Mus musculus Major centromere autoantigen B (Cenpb)

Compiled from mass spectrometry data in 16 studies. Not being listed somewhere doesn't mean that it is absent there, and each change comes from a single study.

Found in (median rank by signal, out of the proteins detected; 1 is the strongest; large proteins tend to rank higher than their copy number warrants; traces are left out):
frontal cortex: no. 2200 of 4200 (1 study)
mast cells: no. 2900 of 6600 (1 study)
embryonic fibroblasts: no. 3300 of 6900 (3 studies, 3100 to 5700)
MH22a cells: no. 3500 of 6300 (1 study)
MIN6 cells: no. 4200 of 8300 (1 study)
intestinal epithelial cells: no. 4100 of 7300 (1 study)
hepatoma cells: no. 5500 of 8600 (1 study)
lung: no. 6300 of 9700 (1 study)

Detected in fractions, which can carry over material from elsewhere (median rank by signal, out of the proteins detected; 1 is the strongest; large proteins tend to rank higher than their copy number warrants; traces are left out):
pluripotent stem cells, chromatin: no. 1100 of 5600 (1 study)

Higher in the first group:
decellularized extracellular matrix of colon from mice; DSS colitis day 80 vs healthy: 4.2× (n=5)
liver of mice; CDAHFD vs regular chow: quantified only in CDAHFD (n=6)
cultured primary mouse mast cells; IL-4 vs untreated: 1.7× (n=4)
cultured primary mouse mast cells; IgE and IL-33 vs untreated: 1.7× (n=4)
cultured primary mouse mast cells; IL-4 and IL-33 vs untreated: 1.7× (n=4)
cultured primary mouse mast cells; IgE, IL-4 and IL-33 vs untreated: 1.6× (n=4)

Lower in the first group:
EpCAM+ colonic epithelial cells sorted from distal colon of C57BL/6 mice; C. rodentium-attached vs non-attached cells, wild-type infection at 6 dpi: 1.4× (n=3)
mouse kidney medullary (KM) cells; ethanol vs untreated, in wild-type cells: quantified only in WT untreated (n=3)
allograft tumors of mouse melanoma cells grown in C57BL/6 mice; Ndufs4 knockout vs non-targeting control: 1.7× (n=4)